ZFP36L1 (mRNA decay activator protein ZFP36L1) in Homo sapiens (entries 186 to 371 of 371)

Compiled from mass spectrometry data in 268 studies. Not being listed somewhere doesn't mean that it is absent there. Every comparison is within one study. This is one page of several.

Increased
BT-549 triple-negative breast cancer cells vs non-tumorigenic MCF-10A cells [human BT-549 breast cancer cells vs human MCF-10A breast epithelial cells]: 2.1× (n=9)
ancestral SARS-CoV-2 (7 days) vs UV-inactivated ancestral virus [human Calu-3 lung adenocarcinoma cells]: 1.3× (n=3)
alpha variant SARS-CoV-2 (7 days) vs not infected [human Calu-3 lung adenocarcinoma cells]: 1.6× (n=3)
LIN28B siRNA vs non-targeting control siRNA [human Daoy medulloblastoma cells]: 1.6× (n=3)
embryoid body differentiation vs undifferentiated stem cells [embryoid bodies differentiated from human H9 embryonic stem cells vs human H9 embryonic stem cells]: 1.3× (n=3)
embryoid body differentiation vs undifferentiated stem cells [embryoid bodies differentiated from human HS980 embryonic stem cells vs human HS980 embryonic stem cells]: 1.6× (n=3)
Sendai virus infection vs uninfected [subcellular fractions of human fibroblast cells]: 2.1× (n=3)
Sendai virus (4 h) vs uninfected [human fibroblast cells]: 1.5× (n=2)
Sendai virus (6 h) vs uninfected [human fibroblast cells]: 2.3× (n=2)
Sendai virus (8 h) vs uninfected [human fibroblast cells]: 2.1× (n=2)
TGFB1 (10 ng/mL, 48 h) vs untreated [human HCCLM3 hepatocellular carcinoma cells]: 5× (n=3)
auxin-induced UPF1 depletion (6 h) vs DMSO [human HCT116 cells with auxin-inducible degron-tagged UPF1]: 1.7× (n=4)
auxin-induced UPF1 depletion (12 h) vs DMSO [human HCT116 cells with auxin-inducible degron-tagged UPF1]: 2.3× (n=3)
auxin-induced UPF1 depletion (15 h) vs DMSO [human HCT116 cells with auxin-inducible degron-tagged UPF1]: 2× (n=5)
auxin-induced UPF1 depletion (18 h) vs DMSO [human HCT116 cells with auxin-inducible degron-tagged UPF1]: 1.9× (n=5)
auxin-induced UPF1 depletion (24 h) vs DMSO [human HCT116 cells with auxin-inducible degron-tagged UPF1]: 3.1× (n=4)
KRAS G12D vs wild-type KRAS expression [human HEK293 Flp-In T-REx cells with tetracycline-induced KRAS-APEX2 fusion]: 1.7× (n=3)
chronic heat stress 39 °C for 4 days vs 37 °C, Hsp90α knockout [human HEK293T cells]: 1.6× (n=3)
MG132 vs DMSO in complete medium [human HEK293T cells]: 2.5× (n=4)
acetaminophen plus interleukin-6 vs interleukin-6 alone [human HepG2 hepatoma cells]: 2.6× (n=3)
diclofenac plus interleukin-6 vs interleukin-6 alone [human HepG2 hepatoma cells]: 2.4× (n=3)
acetaminophen vs DMSO vehicle [human HepG2 hepatoma cells]: 2.5× (n=3)
diclofenac vs DMSO vehicle [human HepG2 hepatoma cells]: 1.9× (n=3)
MG132 (from 2 h after infection) vs no MG132, in vaccinia virus infection at 12 h [human HFFF-TERT fibroblasts]: 2.8× (n=3)
Torin2 (24 h) vs DMSO [human HMC3 microglial cells]: 2× (n=3)
elesclomol with CuCl2 vs vehicle (DMSO) [human HT-1080 fibrosarcoma cells]: 2× (n=3)
8 uM Bortezomib (4 h) vs untreated, proliferative cells [human IMR90 lung fibroblasts]: 2.7× (n=4)
8 uM Bortezomib (4 h) vs untreated, senescent cells [human IMR90 lung fibroblasts]: 2.6× (n=4)
iPSC 201B7 vs parental dermal fibroblasts [human induced pluripotent stem cells 201B7 vs human dermal fibroblasts HDF1388 in culture]: 1.7× (n=3)
day 17 of differentiation vs day 0 [human induced pluripotent stem cells differentiated into keratinocytes in culture]: 2.6× (n=5)
LPS (24 h) vs unstimulated [human iPSC-derived macrophages (KOLF2 line) differentiated in culture]: 2.3× (n=3)
erdafitinib-resistant vs parental [human JMSU1 bladder cancer cells]: 1.6× (n=3)
chronic BRAF-inhibitor resistant vs parental, both DMSO-treated [human K029A melanoma cells]: 3.9× (n=3)
pitavastatin (24 h) vs DMSO, in LacZ-expressing cells [chronically BRAF-inhibitor adapted human K029A melanoma cells]: 1.3× (n=3)
imatinib-resistant ImR vs parental K562, both drug-free [human K562 chronic myeloid leukemia cells and their imatinib-resistant derivative ImR]: 2.1× (n=4)
triciribine (6 h) vs DMSO (6 h) [human KASUMI-10 acute lymphoblastic leukemia cells]: 1.8× (n=4)
triciribine (6 h) vs DMSO (6 h) [human KASUMI-2 acute lymphoblastic leukemia cells]: 1.5× (n=4)
triciribine (24 h) vs DMSO (24 h) [human KASUMI-2 acute lymphoblastic leukemia cells]: 1.3× (n=4)
PUM2 siRNA vs non-targeting siRNA [human KGN granulosa tumor cells]: 1.6× (n=3)
hypoxia (1% O2, 48 h) vs normoxia at day 20 [iPSC-derived kidney organoids at day 20 of differentiation]: 1.7× (n=4)
TGFb vs serum-free medium alone [human LX2 hepatic stellate cells]: 1.8× (n=3)
transformed M1B26 cells vs MCF10A cells [FACS-sorted green-labelled human M1B26 cells (transformed MCF10A derivative) vs FACS-sorted red-labelled human MCF10A breast epithelial cells]: 1.9× (n=5)
stimulation (anti-CD3/CD28, IL-12, IL-18, 18 h) vs IL-2 only [IL-2 expanded human MAIT cells isolated from blood and cultured]: 3.1× (n=4)
FGF2 (24 h) vs control [human MCF-7 breast cancer cells]: quantified only in FGF2 24 h (n=3)
FGF4 (24 h) vs control [human MCF-7 breast cancer cells]: quantified only in FGF4 24 h (n=3)
IFNγ (250 U/ml, 48 h) vs untreated [human MD55A3 melanoma cells]: 3.2× (n=2)
radioresistant vs parental (radiosensitive) [human MDA-MB-231 triple-negative breast cancer cells]: 1.9× (n=3)
doxycycline-induced EWSR1-FLI1 knockdown vs untreated [human MHH-ES-1 Ewing sarcoma cells with doxycycline-inducible EWSR1-FLI1 shRNA]: 2× (n=3)
EZH2 inhibitor vs DMSO [human OCI-Ly18 diffuse large B cell lymphoma cells]: 1.6× (n=4)
100 nM carfilzomib (4 h) vs DMSO [human OPM2 multiple myeloma cells]: 1.4× (n=3)
3 nM carfilzomib (16 h) vs DMSO [human OPM2 multiple myeloma cells]: 2.1× (n=3)
RMC-7977 (168 h) vs DMSO [human PANC-1 pancreatic cancer cells]: 2.5× (n=3)
β-boswellic acid (50 µM, 48 h) vs untreated [human PC-3 prostate cancer cells]: 1.5× (n=3)
day 3 vs day 0 of neuronal induction, 2D culture [human ReNcell neural stem cells differentiated into neurons]: 1.7× (n=2)
day 8 vs day 0 of neuronal induction, 2D culture [human ReNcell neural stem cells differentiated into neurons]: 2× (n=2)
day 18 vs day 0 of neuronal induction, 2D culture [human ReNcell neural stem cells differentiated into neurons]: 2.4× (n=2)
day 3 vs day 0 of neuronal induction, 3D culture [human ReNcell neural stem cells differentiated into neurons]: 2.5× (n=2); this study has 2 more such comparisons
12 h after enzymatic dissociation vs undissociated monolayer [human induced pluripotent stem cell-derived retinal pigment epithelium monolayers]: 2.4× (n=3)
48 h after enzymatic dissociation vs undissociated monolayer [human induced pluripotent stem cell-derived retinal pigment epithelium monolayers]: 1.3× (n=3)
10 µM TBBPA vs DMSO (8 days) [in vitro differentiated human SGBS adipocytes]: 2× (n=4)
EPEC-1 TirAA infection (2 h) vs uninfected [human SNU-C5 colorectal cancer cells]: 1.6× (n=2)
EZH2 inhibitor vs DMSO [human SU-DHL-6 diffuse large B cell lymphoma cells]: 1.8× (n=4)
acidic pH 6.4 vs pH 7.4, both in hypoxia [human SW1222 colorectal cancer cells]: 2.3× (n=3)
SW620 vs SW480 cells [human SW620 colorectal adenocarcinoma cells vs human SW480 colorectal adenocarcinoma cells]: 2.3× (n=3)
Nutlin-3a (24 h) vs DMSO, in parental cells [human U2OS osteosarcoma cells]: 2.5× (n=10)
TBXT-inhibiting DARPin D4 vs control DARPin E3_5, both with non-targeting sgRNA [human UM-Chor1 chordoma cells expressing Cas9]: 4.1× (n=3)
TBXT-inhibiting DARPin D4 vs control DARPin E3_5, both with IGFBP3 knockout [human UM-Chor1 chordoma cells expressing Cas9]: 2.7× (n=3)
100 mM ethanol for 48 h vs untreated [human VL-17A cells (HepG2 derivative overexpressing alcohol dehydrogenase and CYP2E1)]: 2.1× (n=5)

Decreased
22Rv1 prostate cancer cells vs benign RWPE-1 cells, both in MEM [human 22Rv1 prostate cancer cells vs human RWPE-1 benign prostate epithelial cells]: 2.2× (n=3)
vemurafenib (24 h) vs untreated [human A375 melanoma cells]: 1.7× (n=3)
EBV infection (14 days) vs uninfected [primary B cells isolated from human peripheral blood and cultured]: 2× (n=3)
EBV infection (28 days) vs uninfected [primary B cells isolated from human peripheral blood and cultured]: 2.1× (n=3)
SARS-CoV-2 infection (24 h) vs mock [human Caco-2 cells]: 1.4× (n=3)
SARS-CoV-2 infection (24 h) vs mock [human Calu-3 cells]: 3.3× (n=3)
Torin plus CK2 inhibitor vs Torin alone [cultured human cells (FamC set)]: 1.4× (n=4)
WEHI-092 (10 µM, 6 h) vs DMSO [human DLD-1 colorectal cancer cells]: 1.6× (n=5)
WEHI-092 (6 h) vs DMSO [human DLD-1 colorectal adenocarcinoma cells]: 1.6× (n=5)
gefitinib-resistant HCC827/GR vs parental HCC827 [human HCC827 lung adenocarcinoma cells]: 2.4× (n=3)
BRG1 knockout after 8 months vs early time point [human HCT116 colorectal cancer cells]: 2× (n=2)
testosterone, follistatin and myokine cocktail combined vs untreated [human embryonic stem cell-derived skeletal muscle myotubes (GENEA016 line) differentiated in culture]: 1.8× (n=3)
follistatin vs untreated [human embryonic stem cell-derived skeletal muscle myotubes (GENEA016 line) differentiated in culture]: 2× (n=3)
vaccinia virus 6 h vs 18 h mock [human HFFF-TERT fibroblasts]: 1.5× (n=3)
vaccinia virus 8 h vs 18 h mock [human HFFF-TERT fibroblasts]: 1.5× (n=3)
vaccinia virus 18 h vs 18 h mock [human HFFF-TERT fibroblasts]: 1.6× (n=3)
miR-940 overexpression vs control pre-miR transfection [human HT-1080 fibrosarcoma cells]: 3.6× (n=4)
day 2 vs day 0 of neuronal differentiation [H9 human embryonic stem cells differentiating into induced neurons by NGN2 induction]: 1.6× (n=2)
day 6 vs day 0 of neuronal differentiation [H9 human embryonic stem cells differentiating into induced neurons by NGN2 induction]: 1.6× (n=2)
day 8 vs day 0 of neuronal differentiation [H9 human embryonic stem cells differentiating into induced neurons by NGN2 induction]: 1.6× (n=2)
day 10 vs day 0 of neuronal differentiation [H9 human embryonic stem cells differentiating into induced neurons by NGN2 induction]: 2.1× (n=2)
day 12 vs day 0 of neuronal differentiation [H9 human embryonic stem cells differentiating into induced neurons by NGN2 induction]: 3.2× (n=2)
day 7 of neuronal induction vs undifferentiated iPSCs [human iPSC-derived cells carrying doxycycline-inducible NGN2, cultured feeder-free]: quantified only in iPSC (n=3)
day 7 of neuronal differentiation vs undifferentiated iPSCs [human KOLF2.1J iPSCs differentiated into neurons in culture]: 3.3× (n=5)
day 10 of neuronal differentiation vs undifferentiated iPSCs [human KOLF2.1J iPSCs differentiated into neurons in culture]: 3× (n=5)
day 14 of neuronal differentiation vs undifferentiated iPSCs [human KOLF2.1J iPSCs differentiated into neurons in culture]: 2.1× (n=5)
day 28 of neuronal differentiation vs undifferentiated iPSCs [human KOLF2.1J iPSCs differentiated into neurons in culture]: 2.8× (n=5)
day 11 of differentiation vs day 0 iPSCs [human Ff-I01 iPSCs differentiated into hepatocyte-like cells in 2D culture]: 1.5× (n=3)
day 13 of differentiation vs day 0 iPSCs [human Ff-I01 iPSCs differentiated into hepatocyte-like cells in 2D culture]: 2× (n=3)
day 21 of differentiation vs day 0 iPSCs [human Ff-I01 iPSCs differentiated into hepatocyte-like cells in 2D culture]: 1.7× (n=3)
differentiation day 1 (24 h) vs proliferating myoblasts (day -1) [immortalized human KM155C25 skeletal muscle satellite cells]: 2× (n=3)
differentiation day 2 (48 h) vs proliferating myoblasts (day -1) [immortalized human KM155C25 skeletal muscle satellite cells]: 2.1× (n=3)
differentiation day 3 (72 h) vs proliferating myoblasts (day -1) [immortalized human KM155C25 skeletal muscle satellite cells]: 2.5× (n=3)
differentiation day 4 (96 h) vs proliferating myoblasts (day -1) [immortalized human KM155C25 skeletal muscle satellite cells]: 2.5× (n=3)
compound T (48 h) vs DMSO [human LNCaP cells]: quantified only in LNCaP DMSO (n=3)
A-83-01 vs no inhibitor, both with TGFb [human LX2 hepatic stellate cells]: 1.9× (n=3)
NEDD4 siRNA knockdown vs control siRNA [human MDA-MB-231 breast cancer cells]: 1.3× (n=3)
actinomycin D (18 h) vs untreated [human MDA-MB-231 breast cancer cells]: 1.8× (n=5)
CX-5461 (18 h) vs untreated [human MDA-MB-231 breast cancer cells]: 1.6× (n=5)
FBL siRNA vs control siRNA (72 h) [human MDA-MB-231 breast cancer cells]: 1.8× (n=5)
CD44 siRNA knockdown vs control [human MDA-MB-468 breast cancer cells]: 1.3× (n=3)
day 10 vs day 1 of differentiation, without IGF1 [primary human myotubes differentiated in culture from skeletal muscle myoblasts in serum-free medium]: 1.8× (n=4)
day 10 vs day 1 of differentiation, with IGF1 [primary human myotubes differentiated in culture from skeletal muscle myoblasts in serum-free medium]: 3.1× (n=4)
IFN-γ (48 h) vs no IFN-γ, both with PTP4A1 siRNA [human NCI-H1944 lung adenocarcinoma cells]: 1.4× (n=3)
vvDD-IL15 vaccinia virus infection vs mock [human PANC-1 pancreatic carcinoma cells]: 2.7× (n=4)
vvDD-IL2 vaccinia virus infection vs mock [human PANC-1 pancreatic carcinoma cells]: 1.8× (n=4)
sotorasib plus JWJ-01-306 vs sotorasib alone (5 days) [human pancreatic ductal adenocarcinoma cells]: 1.5× (n=3)
10 µM TCBPS vs DMSO (8 days) [in vitro differentiated human SGBS adipocytes]: 1.7× (n=4)
day 60 vs day 40 [intact dorsal forebrain-enriched telencephalic organoids grown from human H9 embryonic stem cells]: 1.7× (n=3)
day 90 vs day 60 [intact dorsal forebrain-enriched telencephalic organoids grown from human H9 embryonic stem cells]: 1.5× (n=3)
MVA infection (12 h) vs mock-infected (12 h) [PMA-differentiated human THP-1 macrophages]: 1.5× (n=2)
MVA infection with cytosine arabinoside (12 h) vs mock-infected (12 h) [PMA-differentiated human THP-1 macrophages]: 1.5× (n=2)
heat-inactivated MVA (12 h) vs mock-infected (12 h) [PMA-differentiated human THP-1 macrophages]: 2.3× (n=2)
temozolomide for 3 days vs untreated [human U251 glioblastoma cells under continuous temozolomide treatment]: 1.9× (n=5)
temozolomide for 6 days vs untreated [human U251 glioblastoma cells under continuous temozolomide treatment]: 3.6× (n=5)
temozolomide for 10 days vs untreated [human U251 glioblastoma cells under continuous temozolomide treatment]: 3.1× (n=5)
temozolomide for 13 days vs untreated [human U251 glioblastoma cells under continuous temozolomide treatment]: 1.7× (n=5)
H2O2 (5 min) vs untreated [chromatin fraction of human U2OS cells]: 2.1× (n=4)
H2O2 (20 min) vs untreated [chromatin fraction of human U2OS cells]: quantified only in untreated (n=4)
H2O2 (60 min) vs untreated [chromatin fraction of human U2OS cells]: 3.8× (n=4)
aging vs control [human WI-38 fibroblast cells]: 1.7×

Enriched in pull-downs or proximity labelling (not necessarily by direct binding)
SpCas9-Flag pull-down vs negative control pull-down [anti-FLAG pull-downs from human DU145 cells]: quantified only in SpCas9-Flag (n=3)
GFP-NRBP1 pull-down vs wild-type cells (no GFP), both treated with 0.5 M sorbitol for 30 min [anti-GFP pull-downs from human HEK293 cells]: 2.2× (n=5, technical repeats)
wild-type ZFP36L1-APEX2 pull-down vs GFP-APEX2 control [streptavidin pull-downs of APEX2-labelled proteins from human HEK293T cells expressing APEX2 fusion constructs]: quantified only in L1 WT (n=3)
ZFP36L1 zinc-finger mutant-APEX2 pull-down vs GFP-APEX2 control [streptavidin pull-downs of APEX2-labelled proteins from human HEK293T cells expressing APEX2 fusion constructs]: quantified only in L1 mutant (n=3)
anti-AAK1 IP from wild-type vs AAK1 knockout cells [anti-AAK1 immunoprecipitates from human hTERT RPE1 cells]: 4.9× (n=4)
673A-MA probe pull-down vs DMSO no-probe control [streptavidin pull-downs from human cells with doxycycline-induced NRAS Q61R expression after 14 days of senescence induction]: quantified only in 673A-MA probe (n=4)
MX2-TurboID fusion vs TurboID released from MX2 (T2A control), no interferon [streptavidin pull-downs of biotinylated proteins from human U87-MG cells expressing doxycycline-induced MX2 constructs with TurboID]: 4.8× (n=4)
MX2-TurboID fusion vs TurboID released from MX2 (T2A control), both infected with HSV-1 [streptavidin pull-downs of biotinylated proteins from human U87-MG cells expressing doxycycline-induced MX2 constructs with TurboID]: 5× (n=4)

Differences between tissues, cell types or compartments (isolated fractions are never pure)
fibroblasts vs iPSCs [Homo sapiens]: 1.5× higher (n=3)
foreskin fibroblasts vs H9 embryonic stem cells [Homo sapiens]: 1.6× higher (n=3)
foreskin fibroblasts vs HS980 embryonic stem cells [Homo sapiens]: 1.4× higher (n=3)
HT-29 cells vs iPSCs [Homo sapiens]: 1.4× lower (n=3)
RKO cells vs iPSCs [Homo sapiens]: 2.4× higher (n=3)

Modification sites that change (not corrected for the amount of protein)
S192 phosphorylation (Q07352): 10% serum (10 min) vs untreated [human MIA PaCa-2 cells]: 4.2× lower (n=4)
S192 phosphorylation (Q07352): USP7 inhibitor (2 h) vs untreated [human retinal pigment epithelial cells]: 1.3× higher (n=3)
S192 phosphorylation (Q07352): USP7 inhibitor (4 h) vs untreated [human retinal pigment epithelial cells]: 1.8× higher (n=2)
S192 phosphorylation (Q07352): okadaic acid vs untreated [human retinal pigment epithelial cells]: 3.3× higher (n=3)
S192 phosphorylation (Q07352): LB-100 (4 µM, 12 h) vs untreated [human SW-480 colorectal adenocarcinoma cells]: 9× higher (n=4)
S54 phosphorylation (Q07352): 30 min anti-IgM stimulation vs unstimulated, both with DMSO solvent [human BL-2 Burkitt lymphoma cells]: 1.6× higher (n=2)
S54 phosphorylation (Q07352): MRTX1257 (24 h) vs DMSO [human NCI-H358 lung cancer cells]: 1.6× lower (n=4)
S54 phosphorylation (Q07352): Salmonella infection (2 h) vs uninfected [human HCT116 cells]: 1.7× higher (n=3)
S54 phosphorylation (Q07352): glucagon vs vehicle [human hepatocellular carcinoma cells, phosphopeptide-enriched]: 4.1× higher (n=4)
S54 phosphorylation (Q07352): lapatinib (24 h) vs DMSO [human OE19 oesophageal adenocarcinoma cells]: 1.9× lower (n=3)
S54 phosphorylation (Q07352): vvDD-IL2 vaccinia virus infection vs mock [human PANC-1 pancreatic carcinoma cells]: 1.4× lower (n=4)
S54 phosphorylation (Q07352): USP7 inhibitor (2 h) vs untreated [human retinal pigment epithelial cells]: 1.4× higher (n=3)
S54 phosphorylation (Q07352): USP7 inhibitor (4 h) vs untreated [human retinal pigment epithelial cells]: 1.5× higher (n=2)
S54 phosphorylation (Q07352): okadaic acid vs untreated [human retinal pigment epithelial cells]: 1.4× higher (n=3)
S54 phosphorylation (Q07352): DYRK1B-SFB overexpression (doxycycline, 36 h) vs DYRK1B control line [human RPE1 epithelial cells]: 1.5× higher (n=2)
S54 phosphorylation (Q07352): DYRK1A(WT)-SFB overexpression vs parental [human RPE-1 retinal pigment epithelial cells]: 1.5× lower (n=4)
S54 phosphorylation (Q07352): 1 day vs 0 min of differentiation [human pluripotent stem cells differentiating into cerebral organoids]: 1.6× higher (n=4)
S54 phosphorylation (Q07352): 4 days vs 0 min of differentiation [human pluripotent stem cells differentiating into cerebral organoids]: 3.4× higher (n=4)
S54 phosphorylation (Q07352): 8 days vs 0 min of differentiation [human pluripotent stem cells differentiating into cerebral organoids]: 4.5× higher (n=4)
S54 phosphorylation (Q07352): LB-100 (4 µM, 12 h) vs untreated [human SW-480 colorectal adenocarcinoma cells]: 16× higher (n=4)
S90 phosphorylation (Q07352): HBSS starvation (1 h) vs fed DMEM [human A549 cells]: 2.5× lower (n=6)
S90 phosphorylation (Q07352): 30 min anti-IgM stimulation vs unstimulated, both with DMSO solvent [human BL-2 Burkitt lymphoma cells]: 1.6× higher (n=2)
S90 phosphorylation (Q07352): 8 days vs 0 min of differentiation [human pluripotent stem cells differentiating into cerebral organoids]: 1.8× higher (n=4)
S90 phosphorylation (Q07352): LB-100 (4 µM, 12 h) vs untreated [human SW-480 colorectal adenocarcinoma cells]: quantified only in LB-100 (n=4)
S92 phosphorylation (Q07352): hypoxia and glucose deprivation vs normoxia and glucose-replete [human 5637 bladder cancer cells]: 1.8× higher (n=3)
S92 phosphorylation (Q07352): CT45 siRNA vs control siRNA, untreated [human 59M ovarian cancer cells]: 2.9× higher (n=4)
S92 phosphorylation (Q07352): CT45 siRNA vs control siRNA, carboplatin [human 59M ovarian cancer cells]: 2.2× higher (n=4)
S92 phosphorylation (Q07352): 30 min anti-IgM stimulation vs unstimulated, both with DMSO solvent [human BL-2 Burkitt lymphoma cells]: 4.8× higher (n=2)
S92 phosphorylation (Q07352): bFGF (50 ng/ml, 5 min) vs PBS, both with DMSO pretreatment [human D425 medulloblastoma cells]: 1.5× higher (n=3)
S92 phosphorylation (Q07352): bFGF (50 ng/ml, 5 min) vs PBS, both with Prostetin pretreatment [human D425 medulloblastoma cells]: 1.5× higher (n=3)
S92 phosphorylation (Q07352): MRTX1257 (24 h) vs DMSO [human NCI-H358 lung cancer cells]: 2.7× lower (n=4)
S92 phosphorylation (Q07352): Salmonella infection (2 h) vs uninfected [human HCT116 cells]: 1.9× higher (n=3)
S92 phosphorylation (Q07352): cisplatin for 24 h vs untreated, V5-CT45 cells [human OVCAR5 ovarian cancer cells]: 1.9× lower (n=4)
S92 phosphorylation (Q07352): USP7 inhibitor (2 h) vs untreated [human retinal pigment epithelial cells]: 1.5× higher (n=3)
S92 phosphorylation (Q07352): USP7 inhibitor (4 h) vs untreated [human retinal pigment epithelial cells]: 2× higher (n=2)
S92 phosphorylation (Q07352): okadaic acid vs untreated [human retinal pigment epithelial cells]: 2.6× higher (n=3)
S92 phosphorylation (Q07352): differentiated adipocytes (solvent) vs preadipocytes [differentiated human SGBS adipocytes at day 12 vs human SGBS preadipocytes]: 16× lower (n=4)
S92 phosphorylation (Q07352): SCF (8 min) vs untreated [human skin-derived mast cells cultured from skin]: 4.8× higher (n=3)
S92 phosphorylation (Q07352): SCF (30 min) vs untreated [human skin-derived mast cells cultured from skin]: 8.3× higher (n=3)
S92 phosphorylation (Q07352): SCF (8 min) vs untreated [human skin-derived mast cells cultured from foreskin tissue]: 4.8× higher (n=3)
S92 phosphorylation (Q07352): SCF (30 min) vs untreated [human skin-derived mast cells cultured from foreskin tissue]: 8.3× higher (n=3)
S92 phosphorylation (Q07352): 4 days vs 0 min of differentiation [human pluripotent stem cells differentiating into cerebral organoids]: 2.9× higher (n=4)
S92 phosphorylation (Q07352): 8 days vs 0 min of differentiation [human pluripotent stem cells differentiating into cerebral organoids]: 5.1× higher (n=4)
S92 phosphorylation (Q07352): LB-100 (4 µM, 12 h) vs untreated [human SW-480 colorectal adenocarcinoma cells]: 16× higher (n=4)